Septin-2 (Sept2) in Mus musculus [E9Q3V6]

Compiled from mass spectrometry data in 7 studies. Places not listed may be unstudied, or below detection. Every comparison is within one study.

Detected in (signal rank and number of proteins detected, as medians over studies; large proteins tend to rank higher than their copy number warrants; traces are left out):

cortical astrocytes	rank 360 of 6500 (1 study)
peritoneal macrophages	rank 390 of 6800 (1 study)
Ba/F3 cells	rank 510 of 4900 (1 study)
splenic red pulp macrophages	rank 790 of 6400 (1 study)
MH22a cells	rank 1200 of 6300 (1 study)
N9 microglia	rank 1200 of 6300 (1 study)
tendon	rank 740 of 2300 (1 study)
NSC-34 cells	rank 1300 of 6300 (1 study)
aorta	rank 1600 of 4800 (1 study)

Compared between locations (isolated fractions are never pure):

Mus musculus | kidney vs brain | 1.5× lower (n=2)
Mus musculus | liver vs brain | 1.5× lower (n=2)